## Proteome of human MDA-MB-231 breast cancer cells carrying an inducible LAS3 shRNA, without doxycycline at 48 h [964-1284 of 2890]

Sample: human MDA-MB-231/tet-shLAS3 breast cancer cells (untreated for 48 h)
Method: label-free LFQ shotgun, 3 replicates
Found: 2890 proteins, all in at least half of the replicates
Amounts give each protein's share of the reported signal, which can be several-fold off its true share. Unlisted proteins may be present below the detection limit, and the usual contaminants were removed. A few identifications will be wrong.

GTF2F1 (General transcription factor IIF subunit 1): 130 ppm; ARPC1A (Actin-related protein 2/3 complex subunit 1A): 130 ppm; CKS1B (Cyclin-dependent kinases regulatory subunit 1): 130 ppm; ARHGAP1 (Rho GTPase-activating protein 1): 130 ppm; AIFM1 (Apoptosis-inducing factor 1, mitochondrial): 130 ppm; KPNA1 (Importin subunit alpha-5): 130 ppm; ALDH2 (Aldehyde dehydrogenase, mitochondrial): 130 ppm; ELAC2 (Zinc phosphodiesterase ELAC protein 2): 130 ppm; SMC2 (Structural maintenance of chromosomes protein 2): 130 ppm; WDR77 (Methylosome protein WDR77): 130 ppm; UBQLN1 (Ubiquilin-1): 130 ppm; CSNK2B (Casein kinase II subunit beta): 130 ppm; ARPC3 (Actin-related protein 2/3 complex subunit 3): 130 ppm; PSMD10 (26S proteasome non-ATPase regulatory subunit 10): 130 ppm; RSL1D1 (Ribosomal L1 domain-containing protein 1): 130 ppm.
ATP1B3 (Sodium/potassium-transporting ATPase subunit beta-3): 130 ppm; NUP62 (Nuclear pore glycoprotein p62): 130 ppm; UGDH (UDP-glucose 6-dehydrogenase): 130 ppm; GNG12 (Guanine nucleotide-binding protein G(I)/G(S)/G(O) subunit gamma-12): 130 ppm; HP1BP3 (Heterochromatin protein 1-binding protein 3): 130 ppm; RPL37A (Large ribosomal subunit protein eL43): 130 ppm; SF3B5 (Splicing factor 3B subunit 5): 120 ppm; BPNT1 (3'(2'),5'-bisphosphate nucleotidase 1): 120 ppm; CD55 (Complement decay-accelerating factor): 120 ppm; TECR (Very-long-chain enoyl-CoA reductase): 120 ppm; OSBPL3 (Oxysterol-binding protein-related protein 3): 120 ppm; PNPO (Pyridoxine-5'-phosphate oxidase): 120 ppm; TOMM70 (Mitochondrial import receptor subunit TOM70): 120 ppm; PALLD (Palladin): 120 ppm; FDPS (Farnesyl pyrophosphate synthase): 120 ppm.
USP9X (Ubiquitin carboxyl-terminal hydrolase 9X): 120 ppm; STAT3 (Signal transducer and activator of transcription 3): 120 ppm; EIF2A (Eukaryotic translation initiation factor 2A): 120 ppm; ARHGEF1 (Rho guanine nucleotide exchange factor 1): 120 ppm; PFDN5 (Prefoldin subunit 5): 120 ppm; DUT (Deoxyuridine 5'-triphosphate nucleotidohydrolase, mitochondrial): 120 ppm; SLC1A5 (Neutral amino acid transporter B(0)): 120 ppm; ACTL6A (Actin-like protein 6A): 120 ppm; ACAT2 (Acetyl-CoA acetyltransferase, cytosolic): 120 ppm; SNRPB2 (U2 small nuclear ribonucleoprotein B''): 120 ppm; ELOC (Elongin-C): 120 ppm; GRSF1 (G-rich sequence factor 1): 120 ppm; DNAJB6 (DnaJ homolog subfamily B member 6): 120 ppm; COPS3 (COP9 signalosome complex subunit 3): 120 ppm; TFAM (Transcription factor A, mitochondrial): 120 ppm.
RPL38 (Large ribosomal subunit protein eL38): 120 ppm; PPP1R18 (Phostensin): 120 ppm; SH3GL1 (Endophilin-A2): 120 ppm; NOMO1/NOMO3/NOMO2 (BOS complex subunit NOMO1): 120 ppm; UBA2 (SUMO-activating enzyme subunit 2): 120 ppm; CPSF6 (Cleavage and polyadenylation specificity factor subunit 6): 120 ppm; YBX3 (Y-box-binding protein 3): 120 ppm; SDHB (Succinate dehydrogenase [ubiquinone] iron-sulfur subunit, mitochondrial): 120 ppm; HLA-B (HLA class I histocompatibility antigen, B alpha chain): 120 ppm; PGRMC1 (Membrane-associated progesterone receptor component 1): 120 ppm; CARS1 (Cysteine--tRNA ligase, cytoplasmic): 120 ppm; RBM4/RBM4B (RNA-binding protein 4): 120 ppm; SH3GLB1 (Endophilin-B1): 120 ppm; DIS3 (Exosome complex exonuclease RRP44): 120 ppm; CRK (Adapter molecule crk): 120 ppm.
SCP2 (Sterol carrier protein 2): 120 ppm; TSN (Translin): 120 ppm; IARS2 (Isoleucine--tRNA ligase, mitochondrial): 120 ppm; PDHA1 (Pyruvate dehydrogenase E1 component subunit alpha, somatic form, mitochondrial): 120 ppm; TTC1 (Tetratricopeptide repeat protein 1): 120 ppm; AP2M1 (AP-2 complex subunit mu): 120 ppm; ADAR (Double-stranded RNA-specific adenosine deaminase): 110 ppm; ERCC6L (DNA excision repair protein ERCC-6-like): 110 ppm; ZMPSTE24 (CAAX prenyl protease 1 homolog): 110 ppm; COX5A (Cytochrome c oxidase subunit 5A, mitochondrial): 110 ppm; TXNL1 (Thioredoxin-like protein 1): 110 ppm; AK1 (Adenylate kinase isoenzyme 1): 110 ppm; CLINT1 (Clathrin interactor 1): 110 ppm; CUTA (Protein CutA): 110 ppm; RAB18 (Ras-related protein Rab-18): 110 ppm.
RDX (Radixin): 110 ppm; PITPNB (Phosphatidylinositol transfer protein beta isoform): 110 ppm; SNRNP40 (U5 small nuclear ribonucleoprotein 40 kDa protein): 110 ppm; NARS1 (Asparagine--tRNA ligase, cytoplasmic): 110 ppm; TM9SF3 (Transmembrane 9 superfamily member 3): 110 ppm; GET3 (ATPase GET3): 110 ppm; ADISSP (Adipose-secreted signaling protein): 110 ppm; SBDS (Ribosome maturation protein SBDS): 110 ppm; SUPT6H (Transcription elongation factor SPT6): 110 ppm; COX6A1 (Cytochrome c oxidase subunit 6A1, mitochondrial): 110 ppm; APAF1 (Apoptotic protease-activating factor 1): 110 ppm; POLR2H (DNA-directed RNA polymerases I, II, and III subunit RPABC3): 110 ppm; FTSJ3 (pre-rRNA 2'-O-ribose RNA methyltransferase FTSJ3): 110 ppm; EML4 (Echinoderm microtubule-associated protein-like 4): 110 ppm; HSD17B4 (Peroxisomal multifunctional enzyme type 2): 110 ppm.
ILK (Scaffold protein ILK): 110 ppm; NNT (NAD(P) transhydrogenase, mitochondrial): 110 ppm; ELOB (Elongin-B): 110 ppm; SRI (Sorcin): 110 ppm; KPNA3 (Importin subunit alpha-4): 110 ppm; ATXN2L (Ataxin-2-like protein): 110 ppm; KHDRBS1 (KH domain-containing, RNA-binding, signal transduction-associated protein 1): 110 ppm; ARF6 (ADP-ribosylation factor 6): 110 ppm; ARL1 (ADP-ribosylation factor-like protein 1): 110 ppm; PPIF (Peptidyl-prolyl cis-trans isomerase F, mitochondrial): 110 ppm; TMX1 (Thioredoxin-related transmembrane protein 1): 110 ppm; FXR2 (RNA-binding protein FXR2): 110 ppm; TOR1AIP1 (Torsin-1A-interacting protein 1): 110 ppm; BLMH (Bleomycin hydrolase): 110 ppm; ZNF107 (Zinc finger protein 107): 110 ppm, detected in 2 of 3.
SUMF2 (Inactive C-alpha-formylglycine-generating enzyme 2): 110 ppm; RDH11 (Retinol dehydrogenase 11): 110 ppm; PDAP1 (28 kDa heat- and acid-stable phosphoprotein): 110 ppm; SF1 (Splicing factor 1): 110 ppm; RBBP4 (Histone-binding protein RBBP4): 110 ppm; MAPK1 (Mitogen-activated protein kinase 1): 110 ppm; PAWR (PRKC apoptosis WT1 regulator protein): 110 ppm; DNAJC7 (DnaJ homolog subfamily C member 7): 110 ppm; RAD23B (UV excision repair protein RAD23 homolog B): 110 ppm; DDX18 (ATP-dependent RNA helicase DDX18): 110 ppm; ACBD3 (Golgi resident protein GCP60): 110 ppm; PPM1A (Protein phosphatase 1A): 110 ppm; PABPC4 (Polyadenylate-binding protein 4): 110 ppm; DDAH1 (N(G),N(G)-dimethylarginine dimethylaminohydrolase 1): 110 ppm; U2SURP (U2 snRNP-associated SURP motif-containing protein): 110 ppm.
DLST (Dihydrolipoyllysine-residue succinyltransferase component of 2-oxoglutarate dehydrogenase complex, mitochondrial): 110 ppm; PPA2 (Inorganic pyrophosphatase 2, mitochondrial): 110 ppm; LETM1 (Mitochondrial proton/calcium exchanger protein): 110 ppm; CIRBP (Cold-inducible RNA-binding protein): 110 ppm; RBM25 (RNA-binding protein 25): 100 ppm; RTRAF (RNA transcription, translation and transport factor protein): 100 ppm; DDX42 (ATP-dependent RNA helicase DDX42): 100 ppm; PSAP (Prosaposin): 100 ppm; SNRPE (Small nuclear ribonucleoprotein E): 100 ppm; ALDH16A1 (Aldehyde dehydrogenase family 16 member A1): 100 ppm; TYMS (Thymidylate synthase): 100 ppm; CDC5L (Cell division cycle 5-like protein): 100 ppm; RAE1 (mRNA export factor RAE1): 100 ppm; FLII (Protein flightless-1 homolog): 100 ppm; HADHB (Trifunctional enzyme subunit beta, mitochondrial): 100 ppm.
ZC3HAV1 (Zinc finger CCCH-type antiviral protein 1): 100 ppm; ATP5PO (ATP synthase peripheral stalk subunit OSCP, mitochondrial): 100 ppm; RFC5 (Replication factor C subunit 5): 100 ppm; BZW2 (eIF5-mimic protein 1): 100 ppm; TCOF1 (Treacle protein): 100 ppm; DNAJB11 (DnaJ homolog subfamily B member 11): 100 ppm; TIMM13 (Mitochondrial import inner membrane translocase subunit Tim13): 100 ppm; MTDH (Protein LYRIC): 100 ppm; ITGA6 (Integrin alpha-6): 100 ppm; MMS19 (MMS19 nucleotide excision repair protein homolog): 100 ppm; CYRIB (CYFIP-related Rac1 interactor B): 100 ppm; PARVA (Alpha-parvin): 100 ppm; PES1 (Pescadillo homolog): 100 ppm; H3C1/H3-4/H3-5 (Histone H3.1): 100 ppm; S100A16 (Protein S100-A16): 100 ppm.
NUP214 (Nuclear pore complex protein Nup214): 100 ppm; CCDC124 (Coiled-coil domain-containing protein 124): 100 ppm; TXLNA (Alpha-taxilin): 100 ppm; OGFR (Opioid growth factor receptor): 100 ppm; FERMT2 (Fermitin family homolog 2): 100 ppm; SCFD1 (Sec1 family domain-containing protein 1): 100 ppm; CCDC47 (PAT complex subunit CCDC47): 100 ppm; SEC23B (Protein transport protein Sec23B): 100 ppm; LMAN1 (Protein ERGIC-53): 99 ppm; KIFBP (KIF-binding protein): 99 ppm; UBXN4 (UBX domain-containing protein 4): 99 ppm; PYCR2 (Pyrroline-5-carboxylate reductase 2): 99 ppm; COPS6 (COP9 signalosome complex subunit 6): 99 ppm; PSPC1 (Paraspeckle component 1): 99 ppm; CSTF1 (Cleavage stimulation factor subunit 1): 99 ppm.
DHX30 (ATP-dependent RNA helicase DHX30): 99 ppm; DIABLO (Diablo IAP-binding mitochondrial protein): 99 ppm; GPS1 (COP9 signalosome complex subunit 1): 99 ppm; NSF (Vesicle-fusing ATPase): 99 ppm; NRDC (Nardilysin): 98 ppm; TRA2A (Transformer-2 protein homolog alpha): 98 ppm; ETFB (Electron transfer flavoprotein subunit beta): 98 ppm; NPLOC4 (Nuclear protein localization protein 4 homolog): 97 ppm; SERPINB9 (Serpin B9): 97 ppm; PRPF4 (U4/U6 small nuclear ribonucleoprotein Prp4): 97 ppm; PPP3CA (Protein phosphatase 3 catalytic subunit alpha): 97 ppm; TMED2 (Transmembrane emp24 domain-containing protein 2): 97 ppm; RHOG (Rho-related GTP-binding protein RhoG): 96 ppm; HMGN1 (Non-histone chromosomal protein HMG-14): 96 ppm; LDLR (Low-density lipoprotein receptor): 96 ppm.
OTUB1 (Ubiquitin thioesterase OTUB1): 96 ppm; UROD (Uroporphyrinogen decarboxylase): 96 ppm; TMED7 (Transmembrane emp24 domain-containing protein 7): 96 ppm; ECI2 (Enoyl-CoA delta isomerase 2): 96 ppm; TMEM43 (Transmembrane protein 43): 95 ppm; AP1M1 (AP-1 complex subunit mu-1): 95 ppm; HTATSF1 (17S U2 SnRNP complex component HTATSF1): 95 ppm; EPHX1 (Epoxide hydrolase 1): 95 ppm; SAFB (Scaffold attachment factor B1): 95 ppm; HADH (Hydroxyacyl-coenzyme A dehydrogenase, mitochondrial): 94 ppm; IGBP1 (Immunoglobulin-binding protein 1): 94 ppm; NUCKS1 (Nuclear ubiquitous casein and cyclin-dependent kinase substrate 1): 94 ppm; DNAJC9 (DnaJ homolog subfamily C member 9): 94 ppm; SUPT5H (Transcription elongation factor SPT5): 94 ppm; TAX1BP3 (Tax1-binding protein 3): 94 ppm.
UGP2 (UTP--glucose-1-phosphate uridylyltransferase): 94 ppm; JPT2 (Jupiter microtubule associated homolog 2): 94 ppm; KLC2 (Kinesin light chain 2): 94 ppm; NOP2 (28S rRNA (cytosine(4447)-C(5))-methyltransferase): 93 ppm; SH3BGRL (Adapter SH3BGRL): 93 ppm; GEMIN5 (Gem-associated protein 5): 93 ppm; DYNLRB1 (Dynein light chain roadblock-type 1): 93 ppm; CERS2 (Ceramide synthase 2): 93 ppm; SART3 (Spliceosome associated factor 3, U4/U6 recycling protein): 93 ppm; TRMT112 (Multifunctional methyltransferase subunit TRM112-like protein): 93 ppm; TNPO3 (Transportin-3): 93 ppm; CFL2 (Cofilin-2): 92 ppm; GBP1 (Guanylate-binding protein 1): 92 ppm; IDE (Insulin-degrading enzyme): 92 ppm; SYAP1 (Synapse-associated protein 1): 92 ppm.
CTNND1 (Catenin delta-1): 92 ppm; PIN4 (Peptidyl-prolyl cis-trans isomerase NIMA-interacting 4): 92 ppm; GSR (Glutathione reductase, mitochondrial): 92 ppm; BCCIP (BRCA2 and CDKN1A-interacting protein): 92 ppm; BLVRB (Flavin reductase (NADPH)): 91 ppm; EBP (3-beta-hydroxysteroid-Delta(8),Delta(7)-isomerase): 91 ppm; PRPF6 (Pre-mRNA-processing factor 6): 91 ppm; TPM1 (Tropomyosin alpha-1 chain): 91 ppm; PPP6R3 (Serine/threonine-protein phosphatase 6 regulatory subunit 3): 91 ppm; GSTM3 (Glutathione S-transferase Mu 3): 90 ppm; PPP2R2A (Serine/threonine-protein phosphatase 2A 55 kDa regulatory subunit B alpha isoform): 90 ppm; EHD4 (EH domain-containing protein 4): 90 ppm; PRRC2A (Protein PRRC2A): 90 ppm; ATP6V1B2 (V-type proton ATPase subunit B, brain isoform): 90 ppm; RNPS1 (RNA-binding protein with serine-rich domain 1): 90 ppm.
CCDC6 (Coiled-coil domain-containing protein 6): 90 ppm; SRSF10 (Serine/arginine-rich splicing factor 10): 90 ppm; ATAD3A (ATPase family AAA domain-containing protein 3A): 89 ppm; SLIRP (SRA stem-loop-interacting RNA-binding protein, mitochondrial): 89 ppm; GRWD1 (Glutamate-rich WD repeat-containing protein 1): 89 ppm; MPRIP (Myosin phosphatase Rho-interacting protein): 89 ppm; RER1 (Protein RER1): 89 ppm; H1-10 (Histone H1.10): 89 ppm; CUL2 (Cullin-2): 89 ppm; USP39 (Ubiquitin carboxyl-terminal hydrolase 39): 88 ppm; NXF1 (Nuclear RNA export factor 1): 88 ppm; OXSR1 (Serine/threonine-protein kinase OSR1): 88 ppm; ERAP1 (Endoplasmic reticulum aminopeptidase 1): 88 ppm; MYG1 (MYG1 exonuclease): 88 ppm; HACD3 (Very-long-chain (3R)-3-hydroxyacyl-CoA dehydratase 3): 88 ppm.
ATP2B1 (Plasma membrane calcium-transporting ATPase 1): 88 ppm; WDR12 (Ribosome biogenesis protein WDR12): 88 ppm; PREP (Prolyl endopeptidase): 87 ppm; UQCRFS1/UQCRFS1P1 (Cytochrome b-c1 complex subunit Rieske, mitochondrial): 87 ppm; ERP44 (Endoplasmic reticulum resident protein 44): 87 ppm; UBE2C (Ubiquitin-conjugating enzyme E2 C): 87 ppm; TRAP1 (Heat shock protein 75 kDa, mitochondrial): 87 ppm; TMED10 (Transmembrane emp24 domain-containing protein 10): 87 ppm; SCAMP3 (Secretory carrier-associated membrane protein 3): 86 ppm; UBXN1 (UBX domain-containing protein 1): 86 ppm; HDAC2 (Histone deacetylase 2): 86 ppm; PABPN1 (Polyadenylate-binding protein 2): 86 ppm; EPS8L2 (Epidermal growth factor receptor kinase substrate 8-like protein 2): 86 ppm; GBF1 (Golgi-specific brefeldin A-resistance guanine nucleotide exchange factor 1): 86 ppm; SPCS2 (Signal peptidase complex subunit 2): 85 ppm.
GSDME (Gasdermin-E): 85 ppm; F3 (Tissue factor): 85 ppm; COPS2 (COP9 signalosome complex subunit 2): 85 ppm; TNS3 (Tensin-3): 85 ppm; LARP1 (La-related protein 1): 85 ppm; FAF2 (FAS-associated factor 2): 85 ppm; LUC7L (Putative RNA-binding protein Luc7-like 1): 85 ppm; HSPA4L (Heat shock 70 kDa protein 4L): 85 ppm; EEF1E1 (Eukaryotic translation elongation factor 1 epsilon-1): 85 ppm; HSDL2 (Hydroxysteroid dehydrogenase-like protein 2): 84 ppm; LRRC47 (Leucine-rich repeat-containing protein 47): 84 ppm; LARP4 (La-related protein 4): 84 ppm; AK2 (Adenylate kinase 2, mitochondrial): 83 ppm; ITPR3 (Inositol 1,4,5-trisphosphate-gated calcium channel ITPR3): 83 ppm; KPNA4 (Importin subunit alpha-3): 83 ppm.
EXOSC10 (Exosome complex component 10): 83 ppm; UBE2K (Ubiquitin-conjugating enzyme E2 K): 83 ppm; APMAP (Adipocyte plasma membrane-associated protein): 82 ppm; CCAR2 (Cell cycle and apoptosis regulator protein 2): 82 ppm; CTBP1 (C-terminal-binding protein 1): 82 ppm; VAMP3 (Vesicle-associated membrane protein 3): 82 ppm; ETFA (Electron transfer flavoprotein subunit alpha, mitochondrial): 82 ppm; MRTO4 (mRNA turnover protein 4 homolog): 82 ppm; GOLGA3 (Golgin subfamily A member 3): 82 ppm; PRKAR2A (cAMP-dependent protein kinase type II-alpha regulatory subunit): 82 ppm; PSMD5 (26S proteasome non-ATPase regulatory subunit 5): 82 ppm; ATP5PF (ATP synthase peripheral stalk subunit F6, mitochondrial): 82 ppm; ENSA (Alpha-endosulfine): 82 ppm; CNBP (CCHC-type zinc finger nucleic acid binding protein): 82 ppm; PPP4C (Serine/threonine-protein phosphatase 4 catalytic subunit): 82 ppm.
CAVIN3 (Caveolae-associated protein 3): 81 ppm; CLIP1 (CAP-Gly domain-containing linker protein 1): 81 ppm; PICALM (Phosphatidylinositol-binding clathrin assembly protein): 81 ppm; SNRPA1 (U2 small nuclear ribonucleoprotein A'): 81 ppm; HAT1 (Histone acetyltransferase type B catalytic subunit): 81 ppm; AP3B1 (AP-3 complex subunit beta-1): 81 ppm; PFDN4 (Prefoldin subunit 4): 81 ppm; USP47 (Ubiquitin carboxyl-terminal hydrolase 47): 81 ppm; SLC25A24 (Mitochondrial adenyl nucleotide antiporter SLC25A24): 81 ppm; UACA (Uveal autoantigen with coiled-coil domains and ankyrin repeats): 81 ppm; HEBP1 (Heme-binding protein 1): 81 ppm; MLEC (Malectin): 81 ppm; RPRD1B (Regulation of nuclear pre-mRNA domain-containing protein 1B): 81 ppm; STAT1 (Signal transducer and activator of transcription 1-alpha/beta): 80 ppm; IFIT2 (Interferon-induced protein with tetratricopeptide repeats 2): 80 ppm.
ARL3 (ADP-ribosylation factor-like protein 3): 80 ppm; UBE2M (NEDD8-conjugating enzyme Ubc12): 80 ppm; INF2 (Inverted formin-2): 80 ppm; PBK (Lymphokine-activated killer T-cell-originated protein kinase): 80 ppm; SAE1 (SUMO-activating enzyme subunit 1): 80 ppm; ARFIP1 (Arfaptin-1): 80 ppm; PVR (Poliovirus receptor): 80 ppm; HM13 (Signal peptide peptidase): 80 ppm; ANLN (Anillin): 80 ppm; LPP (Lipoma-preferred partner): 80 ppm; GLOD4 (Glyoxalase domain-containing protein 4): 79 ppm; NHP2 (H/ACA ribonucleoprotein complex subunit 2): 79 ppm; PRKCA (Protein kinase C alpha type): 79 ppm; EMC1 (ER membrane protein complex subunit 1): 79 ppm; SSBP1 (Single-stranded DNA-binding protein, mitochondrial): 79 ppm.
UBE2Z (Ubiquitin-conjugating enzyme E2 Z): 79 ppm; UBE2I (SUMO-conjugating enzyme UBC9): 79 ppm; NMT1 (Glycylpeptide N-tetradecanoyltransferase 1): 79 ppm; NCKAP1 (Nck-associated protein 1): 78 ppm; RHEB (GTP-binding protein Rheb): 78 ppm; AIP (AH receptor-interacting protein): 78 ppm.